== Escherichia coli dtd D-aminoacyl-tRNA deacylase ==

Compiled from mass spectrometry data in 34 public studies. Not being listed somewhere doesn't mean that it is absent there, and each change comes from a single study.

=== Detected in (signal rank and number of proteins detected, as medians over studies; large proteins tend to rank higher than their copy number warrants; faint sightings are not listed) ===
• cultured cells  no. 1100 of 2000 (26 studies, middle half 980 to 1300)
• biofilm  no. 1200 of 2400 (1 study)
• cultured cells (Escherichia coli with Escherichia phage hildybeyeler)  no. 1400 of 2400 (1 study)
• cultured cells (Escherichia coli with Escherichia virus T7)  no. 1800 of 2700 (1 study)

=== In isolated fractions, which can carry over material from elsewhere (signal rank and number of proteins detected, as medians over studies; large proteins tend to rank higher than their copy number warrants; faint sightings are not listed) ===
• cultured cells, soluble fraction  no. 600 of 2100 (1 study)
• cultured cells, insoluble fraction  no. 650 of 2200 (1 study)

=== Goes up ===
• CP4-57 prophage deletion vs wild type, both with pMW118 vector, in Escherichia coli BW25113 cultures carrying the pMW118 vector: 1.5× (n=3)
• hfq deletion vs wild type, in Escherichia coli K-12 MG1655 cells grown in Gutnick minimal medium and nitrogen-starved for 24 h: 1.8× (n=3)
• K4M* strain vs K4e parental strain, in engineered formatotrophic Escherichia coli K4 strains: quantified only in K4M* (n=3)
• evolved K4Me1 vs K4e parental strain, in engineered formatotrophic Escherichia coli K4 strains: quantified only in K4Me1 (n=3)
• evolved K4Me2 vs K4e parental strain, in engineered formatotrophic Escherichia coli K4 strains: quantified only in K4Me2 (n=3)

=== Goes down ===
• 90 min outgrowth vs stationary phase (0 min), in Escherichia coli K-12 cells growing in LB: 13× (n=2)
• lon E240K suppressor vs rnpA49 parent, both at 30 C, in Escherichia coli K-12 MG1655 cultures: 1.3× (n=2)
• lon E240K suppressor vs rnpA49 parent, both at 40 C, in Escherichia coli K-12 MG1655 cultures: 1.7× (n=2)
• 5x rnpA49 amplification vs rnpA49 parent, both at 40 C, in Escherichia coli K-12 MG1655 cultures: 1.8× (n=2)
• corramycin (0.125x MIC) vs DMSO, in Escherichia coli ATCC 25922 cells grown in LB to early stationary phase: 1.6× (n=4)
• glucose plus casamino acids vs glucose only, wild type, in Escherichia coli BW25113 cells grown in M9 minimal medium: quantified only in WT glucose (n=3)
• glucose plus casamino acids vs glucose only, argR deletion, in Escherichia coli BW25113 cells grown in M9 minimal medium: quantified only in argR glucose (n=3)